Phosphorylation changes in mouse muscle bundles after 30 min of the β2-adrenergic agonist compound 258 (rows 1–95 of 191)

Mouse muscle bundles were exposed to compound 258 or to vehicle for 30 minutes, and enriched phosphopeptides were compared. Compound 258 is a β2-adrenergic receptor partial agonist developed to favour GRK coupling over Gs/cAMP and β-arrestin signalling, as a candidate oral glucose-lowering drug.

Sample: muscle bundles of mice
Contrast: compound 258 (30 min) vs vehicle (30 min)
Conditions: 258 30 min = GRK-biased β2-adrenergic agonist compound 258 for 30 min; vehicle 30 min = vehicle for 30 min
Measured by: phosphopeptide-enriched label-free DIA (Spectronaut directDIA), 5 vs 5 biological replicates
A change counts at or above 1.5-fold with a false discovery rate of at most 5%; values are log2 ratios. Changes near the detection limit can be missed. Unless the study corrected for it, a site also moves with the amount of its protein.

Of 9441 phosphorylation sites tested, 156 were higher and 35 lower in “258 30 min” than in “vehicle 30 min”.

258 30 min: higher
{"Gene name": "Dst", "Residue": "S3034", "Accession": "Q91ZU6", "Name": "Dystonin", "Log2 fold change": "+5.0", "Replicates agreeing": "5/5"}
{"Gene name": "Acacb", "Residue": "S182", "Accession": "E9Q4Z2", "Name": "Acetyl-CoA carboxylase 2", "Log2 fold change": "+4.4", "Replicates agreeing": "5/5"}
{"Gene name": "Ttn", "Residue": "S20051", "Accession": "A2ASS6", "Name": "Titin", "Log2 fold change": "+4.1", "Replicates agreeing": "2/2"}
{"Gene name": "Esyt1", "Residue": "Y622", "Accession": "Q3U7R1", "Name": "Extended synaptotagmin-1", "Log2 fold change": "+3.9", "Replicates agreeing": "2/2"}
{"Gene name": "Lcmt1", "Residue": "S247", "Accession": "A0A0U1RNF2", "Name": "Leucine carboxyl methyltransferase 1", "Log2 fold change": "+3.8", "Replicates agreeing": "5/5"}
{"Gene name": "Ppp1r3a", "Residue": "S51", "Accession": "Q99MR9", "Name": "Protein phosphatase 1 regulatory subunit 3A", "Log2 fold change": "+3.8", "Replicates agreeing": "3/3"}
{"Gene name": "Pde4dip", "Residue": "S2187", "Accession": "Q80YT7", "Name": "Myomegalin", "Log2 fold change": "+3.7", "Replicates agreeing": "5/5"}
{"Gene name": "Cc2d1b", "Residue": "S455", "Accession": "Q8BRN9", "Name": "Coiled-coil and C2 domain-containing protein 1B", "Log2 fold change": "+3.7", "Replicates agreeing": "5/5"}
{"Gene name": "Clip1", "Residue": "S347", "Accession": "Q922J3", "Name": "CAP-Gly domain-containing linker protein 1", "Log2 fold change": "+3.6", "Replicates agreeing": "5/5"}
{"Gene name": "Jph1", "Residue": "S496", "Accession": "Q9ET80", "Name": "Junctophilin-1", "Log2 fold change": "+3.6", "Replicates agreeing": "5/5"}
{"Gene name": "Optn", "Residue": "S345", "Accession": "Q8K3K8", "Name": "Optineurin", "Log2 fold change": "+3.5", "Replicates agreeing": "5/5"}
{"Gene name": "Ak1", "Residue": "S58", "Accession": "Q9R0Y5", "Name": "Adenylate kinase isoenzyme 1", "Log2 fold change": "+3.5", "Replicates agreeing": "5/5"}
{"Gene name": "Svil", "Residue": "S1031", "Accession": "Q8K4L3", "Name": "Supervillin", "Log2 fold change": "+3.4", "Replicates agreeing": "5/5"}
{"Gene name": "Ccs", "Residue": "S267", "Accession": "Q9WU84", "Name": "Copper chaperone for superoxide dismutase", "Log2 fold change": "+3.3", "Replicates agreeing": "5/5"}
{"Gene name": "Ttn", "Residue": "S16326", "Accession": "A2ASS6", "Name": "Titin", "Log2 fold change": "+3.3", "Replicates agreeing": "3/3"}
{"Gene name": "Myoz3", "Residue": "S31", "Accession": "Q8R4E4", "Name": "Myozenin-3", "Log2 fold change": "+3.2", "Replicates agreeing": "5/5"}
{"Gene name": "Son", "Residue": "S2147", "Accession": "Q9QX47", "Name": "Protein SON", "Log2 fold change": "+3.2", "Replicates agreeing": "2/2"}
{"Gene name": "Smtnl2", "Residue": "S146", "Accession": "Q8CI12", "Name": "Smoothelin-like protein 2", "Log2 fold change": "+3.2", "Replicates agreeing": "5/5"}
{"Gene name": "Slain2", "Residue": "S392", "Accession": "Q8CI08", "Name": "SLAIN motif-containing protein 2", "Log2 fold change": "+3.2", "Replicates agreeing": "5/5"}
{"Gene name": "Smpx", "Residue": "S36", "Accession": "Q9DC77", "Name": "Small muscular protein", "Log2 fold change": "+3.1", "Replicates agreeing": "5/5"}
{"Gene name": "Gpcpd1", "Residue": "S427", "Accession": "Q8C0L9", "Name": "Glycerophosphocholine phosphodiesterase GPCPD1", "Log2 fold change": "+3.1", "Replicates agreeing": "4/4"}
{"Gene name": "Trrap", "Residue": "S76", "Accession": "Q80YV3", "Name": "Transformation/transcription domain-associated protein", "Log2 fold change": "+3.0", "Replicates agreeing": "4/4"}
{"Gene name": "Fam120c", "Residue": "S974", "Accession": "Q8C3F2", "Name": "Constitutive coactivator of PPAR-gamma-like protein 2", "Log2 fold change": "+3.0", "Replicates agreeing": "4/4"}
{"Gene name": "Ppp1r12b", "Residue": "S420", "Accession": "Q8BG95", "Name": "Protein phosphatase 1 regulatory subunit 12B", "Log2 fold change": "+2.9", "Replicates agreeing": "5/5"}
{"Gene name": "Hspb6", "Residue": "S16", "Accession": "Q5EBG6", "Name": "Heat shock protein beta-6", "Log2 fold change": "+2.9", "Replicates agreeing": "5/5"}
{"Gene name": "Acacb", "Residue": "S81", "Accession": "E9Q4Z2", "Name": "Acetyl-CoA carboxylase 2", "Log2 fold change": "+2.8", "Replicates agreeing": "3/3"}
{"Gene name": "Neb", "Residue": "Y42", "Accession": "A0A571BF58", "Name": "Nebulin", "Log2 fold change": "+2.8", "Replicates agreeing": "2/2"}
{"Gene name": "Synpo2l", "Residue": "T891", "Accession": "Q8BWB1", "Name": "Synaptopodin 2-like protein", "Log2 fold change": "+2.8", "Replicates agreeing": "5/5"}
{"Gene name": "Larp1", "Residue": "T560", "Accession": "Q6ZQ58", "Name": "La-related protein 1", "Log2 fold change": "+2.8", "Replicates agreeing": "3/3"}
{"Gene name": "Synpo2l", "Residue": "S890", "Accession": "Q8BWB1", "Name": "Synaptopodin 2-like protein", "Log2 fold change": "+2.7", "Replicates agreeing": "5/5"}
{"Gene name": "Cul4a", "Residue": "S10", "Accession": "Q3TCH7", "Name": "Cullin-4A", "Log2 fold change": "+2.6", "Replicates agreeing": "5/5"}
{"Gene name": "Ttn", "Residue": "S34313", "Accession": "A2ASS6", "Name": "Titin", "Log2 fold change": "+2.6", "Replicates agreeing": "5/5"}
{"Gene name": "Purg", "Residue": "S159", "Accession": "Q8R4E6", "Name": "Purine-rich element-binding protein gamma", "Log2 fold change": "+2.6", "Replicates agreeing": "5/5"}
{"Gene name": "Myom3", "Residue": "S39", "Accession": "A2ABU4", "Name": "Myomesin-3", "Log2 fold change": "+2.6", "Replicates agreeing": "5/5"}
{"Gene name": "Ppp1r12b", "Residue": "S503", "Accession": "Q8BG95", "Name": "Protein phosphatase 1 regulatory subunit 12B", "Log2 fold change": "+2.6", "Replicates agreeing": "3/3"}
{"Gene name": "Flnc", "Residue": "T2413", "Accession": "Q8VHX6", "Name": "Filamin-C", "Log2 fold change": "+2.6", "Replicates agreeing": "5/5"}
{"Gene name": "Rcsd1", "Residue": "T243", "Accession": "Q3UZA1", "Name": "CapZ-interacting protein", "Log2 fold change": "+2.5", "Replicates agreeing": "5/5"}
{"Gene name": "Bola1", "Residue": "S23", "Accession": "Q9D8S9", "Name": "BolA-like protein 1", "Log2 fold change": "+2.5", "Replicates agreeing": "3/3"}
{"Gene name": "Ppp1r12b", "Residue": "S502", "Accession": "Q8BG95", "Name": "Protein phosphatase 1 regulatory subunit 12B", "Log2 fold change": "+2.5", "Replicates agreeing": "5/5"}
{"Gene name": "Slk", "Residue": "S340", "Accession": "O54988", "Name": "STE20-like serine/threonine-protein kinase", "Log2 fold change": "+2.5", "Replicates agreeing": "5/5"}
{"Gene name": "Ttn", "Residue": "S34756", "Accession": "A2ASS6", "Name": "Titin", "Log2 fold change": "+2.5", "Replicates agreeing": "5/5"}
{"Gene name": "Styxl2", "Residue": "T427", "Accession": "Q148W8", "Name": "Serine/threonine/tyrosine-interacting-like protein 2", "Log2 fold change": "+2.4", "Replicates agreeing": "5/5"}
{"Gene name": "Plcl2", "Residue": "S1114", "Accession": "Q8K394", "Name": "Inactive phospholipase C-like protein 2", "Log2 fold change": "+2.4", "Replicates agreeing": "5/5"}
{"Gene name": "Usp20", "Residue": "S334", "Accession": "Q8C6M1", "Name": "Ubiquitin carboxyl-terminal hydrolase 20", "Log2 fold change": "+2.3", "Replicates agreeing": "5/5"}
{"Gene name": "Tbc1d1", "Residue": "S497", "Accession": "Q60949", "Name": "TBC1 domain family member 1", "Log2 fold change": "+2.3", "Replicates agreeing": "5/5"}
{"Gene name": "Osbpl1a", "Residue": "S536", "Accession": "Q91XL9", "Name": "Oxysterol-binding protein-related protein 1", "Log2 fold change": "+2.3", "Replicates agreeing": "3/3"}
{"Gene name": "Ybx3", "Residue": "S328", "Accession": "Q9JKB3", "Name": "Y-box-binding protein 3", "Log2 fold change": "+2.3", "Replicates agreeing": "5/5"}
{"Gene name": "Mast2", "Residue": "S1367", "Accession": "Q60592", "Name": "Microtubule-associated serine/threonine-protein kinase 2", "Log2 fold change": "+2.3", "Replicates agreeing": "5/5"}
{"Gene name": "Lmo7", "Residue": "S1502", "Accession": "E9PYF4", "Name": "LIM domain only 7", "Log2 fold change": "+2.2", "Replicates agreeing": "5/5"}
{"Gene name": "Rbm17", "Residue": "S169", "Accession": "Q8JZX4", "Name": "Splicing factor 45", "Log2 fold change": "+2.2", "Replicates agreeing": "5/5"}
{"Gene name": "Fhod1", "Residue": "S370", "Accession": "Q6P9Q4", "Name": "FH1/FH2 domain-containing protein 1", "Log2 fold change": "+2.2", "Replicates agreeing": "5/5"}
{"Gene name": "Tsc22d2", "Residue": "S587", "Accession": "E9Q7M2", "Name": "TSC22 domain family protein 2", "Log2 fold change": "+2.2", "Replicates agreeing": "5/5"}
{"Gene name": "Usp2", "Residue": "S220", "Accession": "O88623", "Name": "Ubiquitin carboxyl-terminal hydrolase 2", "Log2 fold change": "+2.2", "Replicates agreeing": "5/5"}
{"Gene name": "Plcl1", "Residue": "T94", "Accession": "Q3USB7", "Name": "Inactive phospholipase C-like protein 1", "Log2 fold change": "+2.2", "Replicates agreeing": "5/5"}
{"Gene name": "Plpp7", "Residue": "S43", "Accession": "Q91WB2", "Name": "Inactive phospholipid phosphatase 7", "Log2 fold change": "+2.2", "Replicates agreeing": "5/5"}
{"Gene name": "Sh3rf2", "Residue": "S298", "Accession": "Q8BZT2", "Name": "E3 ubiquitin-protein ligase SH3RF2", "Log2 fold change": "+2.1", "Replicates agreeing": "5/5"}
{"Gene name": "Eif3a", "Residue": "T982", "Accession": "P23116", "Name": "Eukaryotic translation initiation factor 3 subunit A", "Log2 fold change": "+2.1", "Replicates agreeing": "5/5"}
{"Gene name": "Sh3bp2", "Residue": "S277", "Accession": "Q06649", "Name": "SH3 domain-binding protein 2", "Log2 fold change": "+2.1", "Replicates agreeing": "5/5"}
{"Gene name": "Smtnl2", "Residue": "S118", "Accession": "Q8CI12", "Name": "Smoothelin-like protein 2", "Log2 fold change": "+2.1", "Replicates agreeing": "4/4"}
{"Gene name": "Ndrg2", "Residue": "S335", "Accession": "Q9QYG0", "Name": "Protein NDRG2", "Log2 fold change": "+2.1", "Replicates agreeing": "4/4"}

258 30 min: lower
{"Gene name": "Palm", "Site": "S122", "Accession": "Q9Z0P4", "Name": "Paralemmin-1", "Log2 fold change": -3.1, "Replicates agreeing": "4/4"}
{"Gene name": "Ahnak", "Site": "S213", "Accession": "E9Q616", "Name": "AHNAK nucleoprotein (desmoyokin)", "Log2 fold change": -2.8, "Replicates agreeing": "4/4"}
{"Gene name": "Apc", "Site": "T2676", "Accession": "Q61315", "Name": "Adenomatous polyposis coli protein", "Log2 fold change": -2.6, "Replicates agreeing": "2/2"}
{"Gene name": "Ttn", "Site": "T27888", "Accession": "A2ASS6", "Name": "Titin", "Log2 fold change": -2.5, "Replicates agreeing": "4/4"}
{"Gene name": "Mustn1", "Site": "T6", "Accession": "Q99JI1", "Name": "Musculoskeletal embryonic nuclear protein 1", "Log2 fold change": -2.0, "Replicates agreeing": "5/5"}
{"Gene name": "Bag3", "Site": "T291", "Accession": "Q9JLV1", "Name": "BAG family molecular chaperone regulator 3", "Log2 fold change": -2.0, "Replicates agreeing": "5/5"}
{"Gene name": "Bag3", "Site": "S297", "Accession": "Q9JLV1", "Name": "BAG family molecular chaperone regulator 3", "Log2 fold change": -2.0, "Replicates agreeing": "5/5"}
{"Gene name": "Dst", "Site": "S1970", "Accession": "Q91ZU6", "Name": "Dystonin", "Log2 fold change": -2.0, "Replicates agreeing": "5/5"}
{"Gene name": "Myo18b", "Site": "S2416", "Accession": "E9PV66", "Name": "Myosin XVIIIb", "Log2 fold change": -2.0, "Replicates agreeing": "4/4"}
{"Gene name": "Naca", "Site": "S1174", "Accession": "P70670", "Name": "Nascent polypeptide-associated complex subunit alpha, muscle-specific form", "Log2 fold change": -1.5, "Replicates agreeing": "5/5"}
{"Gene name": "Map2k1", "Site": "T286", "Accession": "P31938", "Name": "Dual specificity mitogen-activated protein kinase kinase 1", "Log2 fold change": -1.4, "Replicates agreeing": "4/4"}
{"Gene name": "Chchd2", "Site": "S45", "Accession": "Q9D1L0", "Name": "Coiled-coil-helix-coiled-coil-helix domain-containing protein 2", "Log2 fold change": -1.4, "Replicates agreeing": "5/5"}
{"Gene name": "Alkbh3", "Site": "S28", "Accession": "Q8K1E6", "Name": "Alpha-ketoglutarate-dependent dioxygenase alkB homolog 3", "Log2 fold change": -1.4, "Replicates agreeing": "5/5"}
{"Gene name": "Naca", "Site": "S1282", "Accession": "P70670", "Name": "Nascent polypeptide-associated complex subunit alpha, muscle-specific form", "Log2 fold change": -1.3, "Replicates agreeing": "5/5"}
{"Gene name": "Rcsd1", "Site": "S105", "Accession": "Q3UZA1", "Name": "CapZ-interacting protein", "Log2 fold change": -1.3, "Replicates agreeing": "5/5"}
{"Gene name": "Synpo", "Site": "S488", "Accession": "Q8CC35", "Name": "Synaptopodin", "Log2 fold change": -1.2, "Replicates agreeing": "5/5"}
{"Gene name": "Afg2a", "Site": "S18", "Accession": "Q3UMC0", "Name": "ATPase family gene 2 protein homolog A", "Log2 fold change": -1.1, "Replicates agreeing": "5/5"}
{"Gene name": "Dync1li1", "Site": "S421", "Accession": "Q8R1Q8", "Name": "Cytoplasmic dynein 1 light intermediate chain 1", "Log2 fold change": -1.1, "Replicates agreeing": "5/5"}
{"Gene name": "Bin1", "Site": "T308", "Accession": "O08539", "Name": "Myc box-dependent-interacting protein 1", "Log2 fold change": -1.1, "Replicates agreeing": "5/5"}
{"Gene name": "Map2", "Site": "S1783", "Accession": "P20357", "Name": "Microtubule-associated protein 2", "Log2 fold change": -1.1, "Replicates agreeing": "5/5"}
{"Gene name": "Gprc5b", "Site": "S355", "Accession": "Q923Z0", "Name": "G-protein coupled receptor family C group 5 member B", "Log2 fold change": -1.0, "Replicates agreeing": "4/4"}
{"Gene name": "Mink1", "Site": "S746", "Accession": "Q9JM52", "Name": "Misshapen-like kinase 1", "Log2 fold change": -1.0, "Replicates agreeing": "4/4"}
{"Gene name": "Slain2", "Site": "S48", "Accession": "Q8CI08", "Name": "SLAIN motif-containing protein 2", "Log2 fold change": -1.0, "Replicates agreeing": "5/5"}
{"Gene name": "Ndrg2", "Site": "S370", "Accession": "Q9QYG0", "Name": "Protein NDRG2", "Log2 fold change": -1.0, "Replicates agreeing": "5/5"}
{"Gene name": "Pdlim1", "Site": "S90", "Accession": "O70400", "Name": "PDZ and LIM domain protein 1", "Log2 fold change": -0.9, "Replicates agreeing": "5/5"}
{"Gene name": "Appl1", "Site": "S401", "Accession": "Q8K3H0", "Name": "DCC-interacting protein 13-alpha", "Log2 fold change": -0.9, "Replicates agreeing": "5/5"}
{"Gene name": "Tbc1d1", "Site": "S608", "Accession": "Q60949", "Name": "TBC1 domain family member 1", "Log2 fold change": -0.9, "Replicates agreeing": "5/5"}
{"Gene name": "Synpo2l", "Site": "S675", "Accession": "Q8BWB1", "Name": "Synaptopodin 2-like protein", "Log2 fold change": -0.8, "Replicates agreeing": "5/5"}
{"Gene name": "Speg", "Site": "S2042", "Accession": "Q62407", "Name": "Striated muscle-specific serine/threonine-protein kinase", "Log2 fold change": -0.8, "Replicates agreeing": "5/5"}
{"Gene name": "Map4", "Site": "S1046", "Accession": "P27546", "Name": "Microtubule-associated protein 4", "Log2 fold change": -0.7, "Replicates agreeing": "5/5"}
{"Gene name": "Agfg1", "Site": "S181", "Accession": "Q8K2K6", "Name": "Arf-GAP domain and FG repeat-containing protein 1", "Log2 fold change": -0.7, "Replicates agreeing": "5/5"}
{"Gene name": "Osbpl11", "Site": "S186", "Accession": "Q8CI95", "Name": "Oxysterol-binding protein-related protein 11", "Log2 fold change": -0.7, "Replicates agreeing": "5/5"}
{"Gene name": "Lmod2", "Site": "S193", "Accession": "Q3UHZ5", "Name": "Leiomodin-2", "Log2 fold change": -0.7, "Replicates agreeing": "5/5"}
{"Gene name": "Naca", "Site": "S1579", "Accession": "P70670", "Name": "Nascent polypeptide-associated complex subunit alpha, muscle-specific form", "Log2 fold change": -0.6, "Replicates agreeing": "5/5"}
{"Gene name": "Ank3", "Site": "S1795", "Accession": "G5E8K5", "Name": "Ankyrin-3", "Log2 fold change": -0.6, "Replicates agreeing": "5/5"}

Two sites on acetyl-CoA carboxylase 2 (Acacb S182 and S81) rise strongly. This enzyme controls fatty-acid oxidation in muscle and is inhibited by phosphorylation. Ppp1r3a S51 and Hspb6 S16 also increase, as seen for kinase-dependent signalling, while Bag3 and Mustn1 sites are among those that fall.